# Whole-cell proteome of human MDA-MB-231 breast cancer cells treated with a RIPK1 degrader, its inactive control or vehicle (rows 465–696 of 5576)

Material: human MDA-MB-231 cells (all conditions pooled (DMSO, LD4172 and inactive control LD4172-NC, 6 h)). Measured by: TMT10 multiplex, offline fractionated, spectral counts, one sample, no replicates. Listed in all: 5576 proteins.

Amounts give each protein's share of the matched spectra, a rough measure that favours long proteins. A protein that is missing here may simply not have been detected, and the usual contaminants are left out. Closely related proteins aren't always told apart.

gene,accession,protein,share (%)
PHB2,Q99623,Prohibitin-2,0.038
PA2G4,Q9UQ80,Proliferation-associated protein 2G4,0.038
NSUN2,Q08J23,RNA cytosine C(5)-methyltransferase NSUN2,0.038
FAM120B,Q96EK7,Constitutive coactivator of peroxisome proliferator-activated receptor gamma,0.038
NCOR1,O75376,Nuclear receptor corepressor 1,0.038
PSMD3,O43242,26S proteasome non-ATPase regulatory subunit 3,0.038
FAM120A,Q9NZB2,Constitutive coactivator of PPAR-gamma-like protein 1,0.038
RSF1,Q96T23,Remodeling and spacing factor 1,0.038
RPL7A,P62424,Large ribosomal subunit protein eL8,0.038
SERPINH1,P50454,Serpin H1,0.038
DNAJC7,Q99615,DnaJ homolog subfamily C member 7,0.038
SMARCC2,Q8TAQ2,SWI/SNF complex subunit SMARCC2,0.038
RPS19,P39019,Small ribosomal subunit protein eS19,0.038
PRDX3,P30048,"Thioredoxin-dependent peroxide reductase, mitochondrial",0.038
EPB41L2,O43491,Band 4.1-like protein 2,0.038
PSMD1,Q99460,26S proteasome non-ATPase regulatory subunit 1,0.038
MCMBP,Q9BTE3,Mini-chromosome maintenance complex-binding protein,0.036
SLC25A24,Q6NUK1,Mitochondrial adenyl nucleotide antiporter SLC25A24,0.036
RPL4,P36578,Large ribosomal subunit protein uL4,0.036
APMAP,Q9HDC9,Adipocyte plasma membrane-associated protein,0.036
ACO2,Q99798,"Aconitate hydratase, mitochondrial",0.036
LETM1,O95202,Mitochondrial proton/calcium exchanger protein,0.036
PTMA,P06454,Prothymosin alpha,0.036
EHD1,Q9H4M9,EH domain-containing protein 1,0.036
RPL5,P46777,Large ribosomal subunit protein uL18,0.036
NAP1L1,P55209,Nucleosome assembly protein 1-like 1,0.036
OSBPL3,Q9H4L5,Oxysterol-binding protein-related protein 3,0.036
GBF1,Q92538,Golgi-specific brefeldin A-resistance guanine nucleotide exchange factor 1,0.036
PHLDB2,Q86SQ0,Pleckstrin homology-like domain family B member 2,0.036
MCM5,P33992,DNA replication licensing factor MCM5,0.036
GAPVD1,Q14C86,GTPase-activating protein and VPS9 domain-containing protein 1,0.036
ITGAV,P06756,Integrin alpha-V,0.036
AMPD2,Q01433,AMP deaminase 2,0.036
INF2,Q27J81,Inverted formin-2,0.036
UHRF1,Q96T88,E3 ubiquitin-protein ligase UHRF1,0.036
EIF4G2,P78344,Eukaryotic translation initiation factor 4 gamma 2,0.036
EGFR,P00533,Epidermal growth factor receptor,0.036
CTNND1,O60716,Catenin delta-1,0.036
POLR2B,P30876,DNA-directed RNA polymerase II subunit RPB2,0.036
PYGL,P06737,"Glycogen phosphorylase, liver form",0.036
MSH6,P52701,DNA mismatch repair protein Msh6,0.036
HELZ2,Q9BYK8,3'-5' exoribonuclease HELZ2,0.036
TLN2,Q9Y4G6,Talin-2,0.036
FYCO1,Q9BQS8,FYVE and coiled-coil domain-containing protein 1,0.036
SYNM,O15061,Synemin,0.036
ICAM1,P05362,Intercellular adhesion molecule 1,0.035
CLPTM1,O96005,Putative lipid scramblase CLPTM1,0.035
SNRNP70,P08621,U1 small nuclear ribonucleoprotein 70 kDa,0.035
UBAP2L,Q14157,Ubiquitin-associated protein 2-like,0.035
PHB1,P35232,Prohibitin 1,0.035
POLR1A,O95602,DNA-directed RNA polymerase I subunit RPA1,0.035
BCLAF1,Q9NYF8,Bcl-2-associated transcription factor 1,0.035
CTSD,P07339,Cathepsin D,0.035
GART,P22102,Trifunctional purine biosynthetic protein adenosine-3,0.035
HSPH1,Q92598,Heat shock protein 105 kDa,0.035
OGDH,Q02218,2-oxoglutarate dehydrogenase complex component E1,0.035
KLC1,Q07866,Kinesin light chain 1,0.035
PRRC2A,P48634,Protein PRRC2A,0.035
ADAR,P55265,Double-stranded RNA-specific adenosine deaminase,0.035
NUCB1,Q02818,Nucleobindin-1,0.035
LCP1,P13796,Plastin-2,0.035
CLASP2,O75122,CLIP-associating protein 2,0.035
NKRF,O15226,NF-kappa-B-repressing factor,0.035
AP2A1,O95782,AP-2 complex subunit alpha-1,0.035
PTPRF,P10586,Receptor-type tyrosine-protein phosphatase F,0.035
ATP2B1,P20020,Plasma membrane calcium-transporting ATPase 1,0.035
PDE4DIP,Q5VU43,Myomegalin,0.035
ALDH18A1,P54886,Delta-1-pyrroline-5-carboxylate synthase,0.035
PML,P29590,Protein PML,0.035
NAT10,Q9H0A0,RNA cytidine acetyltransferase,0.035
RNF20,Q5VTR2,E3 ubiquitin-protein ligase BRE1A,0.035
DIAPH1,O60610,Protein diaphanous homolog 1,0.035
ARHGAP29,Q52LW3,Rho GTPase-activating protein 29,0.035
DDX46,Q7L014,Probable ATP-dependent RNA helicase DDX46,0.035
SMG1,Q96Q15,Serine/threonine-protein kinase SMG1,0.035
SCRIB,Q14160,Protein scribble homolog,0.035
SRSF9,Q13242,Serine/arginine-rich splicing factor 9,0.035
OLA1,Q9NTK5,Obg-like ATPase 1,0.035
BAZ1A,Q9NRL2,Bromodomain adjacent to zinc finger domain protein 1A,0.035
SYMPK,Q92797,Symplekin,0.035
MAGED2,Q9UNF1,Melanoma-associated antigen D2,0.035
CEP250,Q9BV73,Centrosome-associated protein CEP250,0.035
QARS1,P47897,Glutamine--tRNA ligase,0.035
RUFY1,Q96T51,RUN and FYVE domain-containing protein 1,0.035
CCDC88A,Q3V6T2,Girdin,0.035
RPL12,P30050,Large ribosomal subunit protein uL11,0.035
MDH1,P40925,"Malate dehydrogenase, cytoplasmic",0.035
PCNA,P12004,Proliferating cell nuclear antigen,0.035
HADHA,P40939,"Trifunctional enzyme subunit alpha, mitochondrial",0.035
XPO7,Q9UIA9,Exportin-7,0.035
SF3B1,O75533,Splicing factor 3B subunit 1,0.035
MYBBP1A,Q9BQG0,Myb-binding protein 1A,0.033
RARS1,P54136,"Arginine--tRNA ligase, cytoplasmic",0.033
CNN3,Q15417,Calponin-3,0.033
COPG2,Q9UBF2,Coatomer subunit gamma-2,0.033
NRDC,O43847,Nardilysin,0.033
ACTR2,P61160,Actin-related protein 2,0.033
TRAP1,Q12931,"Heat shock protein 75 kDa, mitochondrial",0.033
AGL,P35573,Glycogen debranching enzyme,0.033
HEATR1,Q9H583,HEAT repeat-containing protein 1,0.033
NUP153,P49790,Nuclear pore complex protein Nup153,0.033
MIA2,Q96PC5,Melanoma inhibitory activity protein 2,0.033
HNRNPH3,P31942,Heterogeneous nuclear ribonucleoprotein H3,0.033
CORO1C,Q9ULV4,Coronin-1C,0.033
SEC13,P55735,Protein SEC13 homolog,0.033
DDX42,Q86XP3,ATP-dependent RNA helicase DDX42,0.033
EDC4,Q6P2E9,Enhancer of mRNA-decapping protein 4,0.033
PAICS,P22234,Bifunctional phosphoribosylaminoimidazole carboxylase/phosphoribosylaminoimidazole succinocarboxamide synthetase,0.033
IDE,P14735,Insulin-degrading enzyme,0.033
DDX18,Q9NVP1,ATP-dependent RNA helicase DDX18,0.033
CDC37,Q16543,Hsp90 co-chaperone Cdc37,0.033
SF3A1,Q15459,Splicing factor 3A subunit 1,0.033
SERPINB1,P30740,Leukocyte elastase inhibitor,0.033
SLC25A5,P05141,ADP/ATP translocase 2,0.033
NBAS,A2RRP1,NBAS subunit of NRZ tethering complex,0.033
MTOR,P42345,Serine/threonine-protein kinase mTOR,0.033
DNMBP,Q6XZF7,Dynamin-binding protein,0.033
KIF13B,Q9NQT8,Kinesin-like protein KIF13B,0.033
PYGB,P11216,"Glycogen phosphorylase, brain form",0.033
MCM6,Q14566,DNA replication licensing factor MCM6,0.033
CHD1,O14646,Chromodomain-helicase-DNA-binding protein 1,0.033
GARS1,P41250,Glycine--tRNA ligase,0.033
NUP98,P52948,Nuclear pore complex protein Nup98-Nup96,0.033
DHX29,Q7Z478,ATP-dependent RNA helicase DHX29,0.033
USP7,Q93009,Ubiquitin carboxyl-terminal hydrolase 7,0.033
DDX23,Q9BUQ8,Probable ATP-dependent RNA helicase DDX23,0.033
RBM6,P78332,RNA-binding protein 6,0.033
WNK1,Q9H4A3,Serine/threonine-protein kinase WNK1,0.032
RPSA,P08865,Small ribosomal subunit protein uS2,0.032
DOCK9,Q9BZ29,Dedicator of cytokinesis protein 9,0.032
SRPK1,Q96SB4,SRSF protein kinase 1,0.032
VDAC2,P45880,Non-selective voltage-gated ion channel VDAC2,0.032
TNPO1,Q92973,Transportin-1,0.032
CNP,P09543,"2',3'-cyclic-nucleotide 3'-phosphodiesterase",0.032
GOLGA2,Q08379,Golgin subfamily A member 2,0.032
EIF5A,P63241,Eukaryotic translation initiation factor 5A-1,0.032
LNPEP,Q9UIQ6,Leucyl-cystinyl aminopeptidase,0.032
PKN2,Q16513,Serine/threonine-protein kinase N2,0.032
NOLC1,Q14978,Nucleolar and coiled-body phosphoprotein 1,0.032
PTK7,Q13308,Inactive tyrosine-protein kinase 7,0.032
XPO1,O14980,Exportin-1,0.032
PRRC2B,Q5JSZ5,Protein PRRC2B,0.032
NDC80,O14777,Kinetochore protein NDC80 homolog,0.032
PTPN11,Q06124,Tyrosine-protein phosphatase non-receptor type 11,0.032
SMTN,P53814,Smoothelin,0.032
DICER1,Q9UPY3,Endoribonuclease Dicer,0.032
HNRNPC,P07910,Heterogeneous nuclear ribonucleoproteins C1/C2,0.032
KIF14,Q15058,Kinesin-like protein KIF14,0.032
FAT1,Q14517,Protocadherin Fat 1,0.032
BPTF,Q12830,Nucleosome-remodeling factor subunit BPTF,0.032
CAPG,P40121,Macrophage-capping protein,0.032
OGFR,Q9NZT2,Opioid growth factor receptor,0.032
IDH1,O75874,Isocitrate dehydrogenase [NADP] cytoplasmic,0.032
PLAA,Q9Y263,Phospholipase A-2-activating protein,0.032
EIF4A3,P38919,Eukaryotic initiation factor 4A-III,0.032
SERPINB9,P50453,Serpin B9,0.032
GNAS,P63092,Guanine nucleotide-binding protein G(s) subunit alpha isoforms short,0.032
ATP6V1A,P38606,V-type proton ATPase catalytic subunit A,0.032
CC2D1A,Q6P1N0,Coiled-coil and C2 domain-containing protein 1A,0.032
LAMB2,P55268,Laminin subunit beta-2,0.032
KIF1B,O60333,Kinesin-like protein KIF1B,0.032
SUN1,O94901,SUN domain-containing protein 1,0.032
ABCF2,Q9UG63,ATP-binding cassette sub-family F member 2,0.032
DDX17,Q92841,Probable ATP-dependent RNA helicase DDX17,0.032
DHX8,Q14562,ATP-dependent RNA helicase DHX8,0.032
RPL10A,P62906,Large ribosomal subunit protein uL1,0.032
ENAH,Q8N8S7,Protein enabled homolog,0.032
DNAAF5,Q86Y56,Dynein axonemal assembly factor 5,0.032
ITGA2,P17301,Integrin alpha-2,0.032
EFTUD2,Q15029,116 kDa U5 small nuclear ribonucleoprotein component,0.032
SLC3A2,P08195,Amino acid transporter heavy chain SLC3A2,0.032
L1CAM,P32004,Neural cell adhesion molecule L1,0.032
MSH2,P43246,DNA mismatch repair protein Msh2,0.032
OTUD4,Q01804,OTU domain-containing protein 4,0.032
NEMF,O60524,Ribosome quality control complex subunit NEMF,0.032
ATAD3A,Q9NVI7,ATPase family AAA domain-containing protein 3A,0.032
BAZ1B,Q9UIG0,Tyrosine-protein kinase BAZ1B,0.032
NOP14,P78316,Nucleolar protein 14,0.032
ABCC1,P33527,Multidrug resistance-associated protein 1,0.032
SARS1,P49591,"Serine--tRNA ligase, cytoplasmic",0.031
CIT,O14578,Citron Rho-interacting kinase,0.031
RAC2,P15153,Ras-related C3 botulinum toxin substrate 2,0.031
CARS1,P49589,"Cysteine--tRNA ligase, cytoplasmic",0.031
FUBP1,Q96AE4,Far upstream element-binding protein 1,0.031
RABEP1,Q15276,Rab GTPase-binding effector protein 1,0.031
BIRC6,Q9NR09,Dual E2 ubiquitin-conjugating enzyme/E3 ubiquitin-protein ligase BIRC6,0.031
HERC2,O95714,E3 ubiquitin-protein ligase HERC2,0.031
MTCL1,Q9Y4B5,Microtubule cross-linking factor 1,0.031
WDHD1,O75717,WD repeat and HMG-box DNA-binding protein 1,0.031
UTP20,O75691,Small subunit processome component 20 homolog,0.031
AP3D1,O14617,AP-3 complex subunit delta-1,0.031
KARS1,Q15046,Lysine--tRNA ligase,0.031
PDIA6,Q15084,Protein disulfide-isomerase A6,0.031
UPF1,Q92900,Regulator of nonsense transcripts 1,0.031
DDX27,Q96GQ7,Probable ATP-dependent RNA helicase DDX27,0.031
MAD1L1,Q9Y6D9,Mitotic spindle assembly checkpoint protein MAD1,0.031
RPS25,P62851,Small ribosomal subunit protein eS25,0.031
RPA1,P27694,Replication protein A 70 kDa DNA-binding subunit,0.031
LUC7L2,Q9Y383,Putative RNA-binding protein Luc7-like 2,0.031
RAB11FIP5,Q9BXF6,Rab11 family-interacting protein 5,0.031
TRRAP,Q9Y4A5,Transformation/transcription domain-associated protein,0.031
EIF2S3,P41091,Eukaryotic translation initiation factor 2 subunit 3,0.031
RCC2,Q9P258,Protein RCC2,0.031
EIF4H,Q15056,Eukaryotic translation initiation factor 4H,0.031
PSMD4,P55036,26S proteasome non-ATPase regulatory subunit 4,0.031
CPT1A,P50416,"Carnitine O-palmitoyltransferase 1, liver isoform",0.031
PTPN23,Q9H3S7,Tyrosine-protein phosphatase non-receptor type 23,0.031
WDR44,Q5JSH3,WD repeat-containing protein 44,0.031
PALLD,Q8WX93,Palladin,0.031
INPPL1,O15357,"Phosphatidylinositol 3,4,5-trisphosphate 5-phosphatase 2",0.031
HDGF,P51858,Hepatoma-derived growth factor,0.031
BAG6,P46379,Large proline-rich protein BAG6,0.031
PMM2,O15305,Phosphomannomutase 2,0.031
SLTM,Q9NWH9,SAFB-like transcription modulator,0.031
PPP6R3,Q5H9R7,Serine/threonine-protein phosphatase 6 regulatory subunit 3,0.031
NDUFS1,P28331,"NADH-ubiquinone oxidoreductase 75 kDa subunit, mitochondrial",0.031
RRM1,P23921,Ribonucleoside-diphosphate reductase large subunit,0.031
GSN,P06396,Gelsolin,0.031
IARS2,Q9NSE4,"Isoleucine--tRNA ligase, mitochondrial",0.031
PARD3,Q8TEW0,Partitioning defective 3 homolog,0.031
NT5E,P21589,5'-nucleotidase,0.031
FUBP3,Q96I24,Far upstream element-binding protein 3,0.031
BAG2,O95816,BAG family molecular chaperone regulator 2,0.031
RPS2,P15880,Small ribosomal subunit protein uS5,0.031
IPO9,Q96P70,Importin-9,0.031
ABCF3,Q9NUQ8,ATP-binding cassette sub-family F member 3,0.031
ADNP,Q9H2P0,Activity-dependent neuroprotector homeobox protein,0.031
BMS1,Q14692,Ribosome biogenesis protein BMS1 homolog,0.031
DPYD,Q12882,Dihydropyrimidine dehydrogenase [NADP(+)],0.031
TCERG1,O14776,Transcription elongation regulator 1,0.031
PCK2,Q16822,"Phosphoenolpyruvate carboxykinase [GTP], mitochondrial",0.031
RRP12,Q5JTH9,RRP12-like protein,0.031